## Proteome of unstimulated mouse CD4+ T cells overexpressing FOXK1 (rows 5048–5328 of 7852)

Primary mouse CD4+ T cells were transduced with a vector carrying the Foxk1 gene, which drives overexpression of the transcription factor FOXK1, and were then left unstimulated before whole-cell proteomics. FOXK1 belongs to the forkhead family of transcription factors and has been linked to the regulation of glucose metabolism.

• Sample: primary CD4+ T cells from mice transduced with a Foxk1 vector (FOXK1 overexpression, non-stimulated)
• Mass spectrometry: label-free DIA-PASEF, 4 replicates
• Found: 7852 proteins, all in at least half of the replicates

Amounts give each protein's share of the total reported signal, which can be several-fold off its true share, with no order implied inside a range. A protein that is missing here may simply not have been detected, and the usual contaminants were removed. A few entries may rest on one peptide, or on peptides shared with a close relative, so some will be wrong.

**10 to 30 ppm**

| Gene | Name |
| --- | --- |
| 4930522L14Rik | RIKEN cDNA 4930522L14 gene |
| Aar2 | Protein AAR2 homolog |
| Aasdhppt | L-aminoadipate-semialdehyde dehydrogenase-phosphopantetheinyl transferase |
| Abhd11 | sn-1-specific diacylglycerol lipase ABHD11 |
| Abhd17a | Alpha/beta hydrolase domain-containing protein 17A |
| Acot11 | Acyl-coenzyme A thioesterase 11 |
| Adat1 | tRNA-specific adenosine deaminase 1 |
| Aim2 | Interferon-inducible protein AIM2 |
| Akap10 | A-kinase anchor protein 10, mitochondrial |
| Akap8l | A-kinase anchor protein 8-like |
| Alg10b | Dol-P-Glc:Glc(2)Man(9)GlcNAc(2)-PP-Dol alpha-1,2-glucosyltransferase |
| Angel2 | Protein angel homolog 2 |
| Ankzf1 | tRNA endonuclease ANKZF1 |
| Ano6 | Anoctamin-6 |
| Ap1s2 | AP complex subunit sigma |
| Ap1s3 | AP-1 complex subunit sigma-3 |
| Apobr | Apolipoprotein B receptor |
| Arfrp1 | ADP-ribosylation factor-related protein 1 |
| Arg1 | Arginase-1 |
| Arid3a | AT-rich interactive domain-containing protein 3A |
| Arl6ip1 | ADP-ribosylation factor-like protein 6-interacting protein 1 |
| Ascc2 | Activating signal cointegrator 1 complex subunit 2 |
| Atn1 | Atrophin-1 |
| Atxn1 | Ataxin-1 |
| Bach2 | Transcription regulator protein BACH2 |
| Bag5 | BAG family molecular chaperone regulator 5 |
| Bckdha | 2-oxoisovalerate dehydrogenase subunit alpha |
| Bclaf3 | BCLAF1 and THRAP3 family member 3 |
| Bcs1l | Mitochondrial chaperone BCS1 |
| Bola3 | BolA-like protein 3 |
| Borcs5 | BLOC-1-related complex subunit 5 |
| Bub1 | Mitotic checkpoint serine/threonine-protein kinase BUB1 |
| Cabin1 | Calcineurin binding protein 1 |
| Calhm6 | Calcium homeostasis modulator protein 6 |
| Camkk2 | Calcium/calmodulin-dependent protein kinase kinase 2 |
| Cant1 | Soluble calcium-activated nucleotidase 1 |
| Cbx8 | Chromobox protein homolog 8 |
| Cdca7 | Cell division cycle-associated protein 7 |
| Cdyl2 | Chromodomain Y-like protein 2 |
| Cenpu | Centromere protein U |
| Chuk | Inhibitor of nuclear factor kappa-B kinase subunit alpha |
| Cln6 | Ceroid-lipofuscinosis, neuronal 6 |
| Cnst | Consortin |
| Coil | Coilin |
| Col3a1 | Collagen alpha-1(III) chain |
| Commd5 | COMM domain-containing protein 5 |
| Commd7 | COMM domain-containing protein 7 |
| Cox16 | Cytochrome c oxidase assembly protein COX16 homolog, mitochondrial |
| Cox7a2l | Cytochrome c oxidase subunit 7A2-like, mitochondrial |
| Ctdnep1 | CTD nuclear envelope phosphatase 1 |
| Cth | Cystathionine gamma-lyase |
| Ctsw | Cathepsin W |
| Cux1 | Protein CASP |
| Dalrd3 | DALR anticodon-binding domain-containing protein 3 |
| Dcp2 | m7GpppN-mRNA hydrolase |
| Decr2 | Peroxisomal 2,4-dienoyl-CoA reductase [(3E)-enoyl-CoA-producing] |
| Dhps | Deoxyhypusine synthase |
| Dnajb4 | DnaJ homolog subfamily B member 4 |
| Dnase2 | Deoxyribonuclease-2-alpha |
| Dnttip1 | Deoxynucleotidyltransferase terminal-interacting protein 1 |
| Dot1l | Histone-lysine N-methyltransferase, H3 lysine-79 specific |
| Dph2 | 2-(3-amino-3-carboxypropyl)histidine synthase subunit 2 |
| Drosha | Ribonuclease 3 |
| Dym | Dymeclin |
| Ecm1 | Extracellular matrix protein 1 |
| Eif4e3 | Eukaryotic translation initiation factor 4E type 3 |
| Emp3 | Epithelial membrane protein 3 |
| Enpp4 | Bis(5'-adenosyl)-triphosphatase enpp4 |
| Ergic2 | Endoplasmic reticulum-Golgi intermediate compartment protein 2 |
| Ext2 | Exostosin-2 |
| F13b | Coagulation factor XIII B chain |
| Fadd | FAS-associated death domain protein |
| Fads1 | Acyl-CoA (8-3)-desaturase |
| Fam221a | Protein FAM221A |
| Fam78a | Protein FAM78A |
| Fam91a1 | Protein FAM91A1 |
| Fbrs | Fibrosin |
| Fbxo7 | F-box only protein 7 |
| Fech | Ferrochelatase, mitochondrial |
| Fn3krp | Ketosamine-3-kinase |
| Ftsj1 | tRNA (cytidine(32)/guanosine(34)-2'-O)-methyltransferase |
| Galnt6 | Polypeptide N-acetylgalactosaminyltransferase 6 |
| Gatb | Glutamyl-tRNA(Gln) amidotransferase subunit B, mitochondrial |
| Gba2 | Non-lysosomal glucosylceramidase |
| Gbp6 | Guanylate-binding protein 6 |
| Gm45837 | Phosphodiesterase |
| Gm5414 | Predicted gene 5414 |
| Gm55359 | Predicted gene, 55359 |
| Golph3 | Golgi phosphoprotein 3 |
| Golph3l | Golgi phosphoprotein 3-like |
| Golt1b | Vesicle transport protein GOT1B |
| Gpatch11 | G patch domain-containing protein 11 |
| Gpr107 | Protein GPR107 |
| Gstm1 | glutathione transferase |
| Gstz1 | Maleylacetoacetate isomerase |
| Gtf2a1 | Transcription initiation factor IIA subunit 1 |
| Hagh | Hydroxyacylglutathione hydrolase, mitochondrial |
| Haspin | Serine/threonine-protein kinase haspin |
| Haus8 | HAUS augmin-like complex subunit 8 |
| Hdgfl3 | Hepatoma-derived growth factor-related protein 3 |
| Hdhd2 | Haloacid dehalogenase-like hydrolase domain-containing protein 2 |
| Hexa | Beta-hexosaminidase subunit alpha |
| Hic1 | Hypermethylated in cancer 1 |
| Homer1 | Homer protein homolog 1 |
| Hras | GTPase HRas |
| Hsf1 | Heat shock factor protein 1 |
| Hspa2 | Heat shock-related 70 kDa protein 2 |
| Hvcn1 | Voltage-gated hydrogen channel 1 |
| Iba57 | Iron-sulfur cluster assembly factor IBA57, mitochondrial |
| Ibtk | Inhibitor of Bruton tyrosine kinase |
| Ift22 | Intraflagellar transport protein 22 homolog |
| Ift80 | Intraflagellar transport protein 80 homolog |
| Igfbp3 | Insulin-like growth factor-binding protein 3 |
| Ino80 | Chromatin-remodeling ATPase INO80 |
| Inpp5f | Phosphatidylinositide phosphatase SAC2 |
| Ireb2 | Iron-responsive element-binding protein 2 |
| Itga5 | Integrin alpha-5 |
| Kansl2 | KAT8 regulatory NSL complex subunit 2 |
| Kansl3 | KAT8 regulatory NSL complex subunit 3 |
| Katnb1 | Katanin p80 WD40 repeat-containing subunit B1 |
| Kcnab1 | Voltage-gated potassium channel subunit beta-1 |
| Kctd12 | Potassium channel tetramerisation domain containing 12 |
| Kctd17 | Potassium channel tetramerisation domain containing 17 |
| Kif1b | Kinesin-like protein KIF1B |
| Krt19 | Keratin, type I cytoskeletal 19 |
| Kyat1 | Kynurenine--oxoglutarate transaminase 1 |
| Lgals7 | Galectin |
| Lias | Lipoyl synthase, mitochondrial |
| Lmbrd1 | Lysosomal cobalamin transport escort protein LMBD1 |
| Lrif1 | Ligand-dependent nuclear receptor-interacting factor 1 |
| Lrrc41 | Leucine-rich repeat-containing protein 41 |
| Macrod1 | ADP-ribose glycohydrolase MACROD1 |
| Man1b1 | Endoplasmic reticulum mannosyl-oligosaccharide 1,2-alpha-mannosidase |
| Mars2 | Methionine--tRNA ligase, mitochondrial |
| Med27 | Mediator of RNA polymerase II transcription subunit 27 |
| Mindy3 | Ubiquitin carboxyl-terminal hydrolase MINDY-3 |
| Mlxip | MLX-interacting protein |
| Mocs3 | Adenylyltransferase and sulfurtransferase MOCS3 |
| Mospd2 | Motile sperm domain-containing protein 2 |
| Mrm3 | rRNA methyltransferase 3, mitochondrial |
| Mrpl42 | Large ribosomal subunit protein mL42 |
| Mtm1 | Myotubularin |
| Mtnd5 | NADH-ubiquinone oxidoreductase chain 5 |
| Mtres1 | Mitochondrial transcription rescue factor 1 |
| Mzt2 | Mitotic-spindle organizing protein 2 |
| N4bp2 | NEDD4 binding protein 2 |
| N4bp2l1 | NEDD4-binding protein 2-like 1 |
| Naa38 | N-alpha-acetyltransferase 38, NatC auxiliary subunit |
| Nedd4 | E3 ubiquitin-protein ligase NEDD4 |
| Nfkbib | NF-kappa-B inhibitor beta |
| Nktr | NK-tumor recognition protein |
| Nnt | NAD(P) transhydrogenase, mitochondrial |
| Notch1 | Neurogenic locus notch homolog protein 1 |
| Nr2c2ap | Nuclear receptor 2C2-associated protein |
| Nsd1 | Nuclear receptor-binding SET-domain protein 1 |
| Nudt19 | Acyl-coenzyme A diphosphatase NUDT19 |
| Nxn | Nucleoredoxin |
| Otulinl | Inactive ubiquitin thioesterase OTULINL |
| Pan2 | PAN2-PAN3 deadenylation complex catalytic subunit Pan2 |
| Pank4 | 4'-phosphopantetheine phosphatase |
| Pask | PAS domain-containing serine/threonine-protein kinase |
| Pbxip1 | Pre-B-cell leukemia transcription factor-interacting protein 1 |
| Pced1b | PC-esterase domain-containing protein 1B |
| Pdp2 | [Pyruvate dehydrogenase [acetyl-transferring]]-phosphatase 2, mitochondrial |
| Pea15 | Astrocytic phosphoprotein PEA-15 |
| Pex5 | Peroxisomal targeting signal 1 receptor |
| Pfn2 | Profilin-2 |
| Pgs1 | CDP-diacylglycerol--glycerol-3-phosphate 3-phosphatidyltransferase, mitochondrial |
| Phf19 | PHD finger protein 19 |
| Pi4k2a | Phosphatidylinositol 4-kinase type 2-alpha |
| Pigx | GPI alpha-1,4-mannosyltransferase I, stabilizing subunit |
| Pip4p2 | Type 2 phosphatidylinositol 4,5-bisphosphate 4-phosphatase |
| Pip5k1a | Phosphatidylinositol 4-phosphate 5-kinase type-1 alpha |
| Plek | Pleckstrin |
| Plekha5 | Pleckstrin homology domain containing, family A member 5 |
| Pmm1 | Phosphomannomutase 1 |
| Pms1 | PMS1 homolog 1, mismatch repair system component |
| Pms2 | Mismatch repair endonuclease PMS2 |
| Poc1a | POC1 centriolar protein homolog A |
| Poc5 | Centrosomal protein POC5 |
| Pofut2 | GDP-fucose protein O-fucosyltransferase 2 |
| Polr1d | DNA-directed RNA polymerases I and III subunit RPAC2 |
| Polr1f | DNA-directed RNA polymerase I subunit RPA43 |
| Polr2j | DNA-directed RNA polymerase II subunit RPB11 |
| Polr3b | DNA-directed RNA polymerase III subunit RPC2 |
| Pomt2 | Protein O-mannosyl-transferase 2 |
| Pop5 | Ribonuclease P/MRP protein subunit POP5 |
| Pot1 | Protection of telomeres protein 1 |
| Ptp4a3 | Protein tyrosine phosphatase type IVA 3 |
| Ptpmt1 | Phosphatidylglycerophosphatase and protein-tyrosine phosphatase 1 |
| Pttg1ip | Pituitary tumor-transforming gene 1 protein-interacting protein |
| R3hcc1 | R3H and coiled-coil domain-containing protein 1 |
| Rab11fip1 | RAB11 family interacting protein 1 (class I) |
| Rabep1 | Rab GTPase-binding effector protein 1 |
| Rad17 | Cell cycle checkpoint protein RAD17 |
| Rap2a | Ras-related protein Rap-2a |
| Rcan3 | Calcipressin-3 |
| Rcbtb1 | Regulator of chromosome condensation (RCC1) and BTB (POZ) domain containing protein 1 |
| Rdh14 | Retinol dehydrogenase 14 |
| Riok2 | Serine/threonine-protein kinase RIO2 |
| Rnf10 | E3 ubiquitin-protein ligase RNF10 |
| Rnf123 | E3 ubiquitin-protein ligase RNF123 |
| Rnf14 | E3 ubiquitin-protein ligase RNF14 |
| Rnf214 | RING finger protein 214 |
| Rpap1 | RNA polymerase II-associated protein 1 |
| Rpusd4 | Pseudouridylate synthase RPUSD4, mitochondrial |
| Rsrc1 | Serine/Arginine-related protein 53 |
| Rusf1 | RUS family member 1 |
| Rybp | RING1 and YY1-binding protein |
| Sc5d | Lathosterol oxidase |
| Secisbp2l | Selenocysteine insertion sequence-binding protein 2-like |
| Selenoi | Ethanolaminephosphotransferase 1 |
| Setd6 | N-lysine methyltransferase SETD6 |
| Sgf29 | SAGA-associated factor 29 |
| Sidt1 | SID1 transmembrane family member 1 |
| Ska2 | SKA complex subunit 2 |
| Sla2 | Src-like-adapter 2 |
| Slc12a2 | Solute carrier family 12 member 2 |
| Slc25a33 | Solute carrier family 25 member 33 |
| Slc35a1 | CMP-sialic acid transporter |
| Slc35f2 | Solute carrier family 35 member F2 |
| Slc39a4 | Zinc transporter ZIP4 |
| Slc43a2 | Large neutral amino acids transporter small subunit 4 |
| Slmap | Sarcolemmal membrane-associated protein |
| Smad4 | Mothers against decapentaplegic homolog 4 |
| Smdt1 | Essential MCU regulator, mitochondrial |
| Smg5 | Nonsense-mediated mRNA decay factor SMG5 |
| Smim26 | Gene model 561, (NCBI) |
| Spag5 | Sperm-associated antigen 5 |
| Spen | Spen family transcription repressor |
| Sphk2 | Sphingosine kinase 2 |
| Spice1 | Spindle and centriole-associated protein 1 |
| Srgn | Serglycin |
| St8sia1 | Alpha-N-acetylneuraminide alpha-2,8-sialyltransferase |
| Strada | STE20-related kinase adapter protein alpha |
| Tab1 | TGF-beta-activated kinase 1 and MAP3K7-binding protein 1 |
| Tada1 | Transcriptional adapter 1 |
| Taok2 | Serine/threonine-protein kinase TAO2 |
| Tceanc2 | Transcription elongation factor A N-terminal and central domain-containing protein 2 |
| Tcf20 | Transcription factor 20 |
| Tfpt | TCF3 fusion partner homolog |
| Tgfbi | Transforming growth factor-beta-induced protein ig-h3 |
| Thap11 | THAP domain-containing protein 11 |
| Tm2d3 | TM2 domain-containing protein 3 |
| Tmc6 | Transmembrane channel-like protein 6 |
| Tmem104 | Transmembrane protein 104 |
| Tmem168 | Transmembrane protein 168 |
| Tmem237 | Transmembrane protein 237 |
| Tmem260 | Protein O-mannosyl-transferase TMEM260 |
| Tmppe | Transmembrane protein with metallophosphoesterase domain |
| Tnfaip3 | Tumor necrosis factor alpha-induced protein 3 |
| Tnik | Traf2 and NCK-interacting protein kinase |
| Tonsl | Tonsoku-like protein |
| Traf5 | TNF receptor-associated factor 5 |
| Trappc10 | Trafficking protein particle complex subunit 10 |
| Trappc6a | Trafficking protein particle complex subunit 6A |
| Trav12-1 | T cell receptor alpha variable 12D-1 |
| Trbv3 | T cell receptor beta, variable 3 |
| Triobp | TRIO and F-actin-binding protein |
| Trub1 | Pseudouridylate synthase TRUB1 |
| Tspan3 | Tetraspanin-3 |
| Ttl | Tubulin--tyrosine ligase |
| Ttpal | Alpha-tocopherol transfer protein-like |
| Ubash3b | Ubiquitin-associated and SH3 domain-containing protein B |
| Ubn1 | Ubinuclein-1 |
| Ubp1 | Upstream-binding protein 1 |
| Unk | RING finger protein unkempt homolog |
| Upf3b | UPF3 regulator of nonsense transcripts homolog B (yeast) |
| Uros | Uroporphyrinogen-III synthase |
| Usp16 | Ubiquitin carboxyl-terminal hydrolase 16 |
| Vma12 | Vacuolar ATPase assembly protein VMA12 |
| Vps18 | Vacuolar protein sorting-associated protein 18 homolog |
| Vps39 | Vam6/Vps39-like protein |
| Vps4a | Vacuolar protein sorting-associated protein 4A |
| Wdr11 | WD repeat-containing protein 11 |
| Wdr81 | WD repeat-containing protein 81 |
| Xrcc4 | DNA repair protein XRCC4 |
| Zfp869 | Zinc finger protein 869 |
| Zfpm1 | Zinc finger protein ZFPM1 |
| Znf511 | Zinc finger protein 511 |
| Znf787 | Zinc finger protein 787 |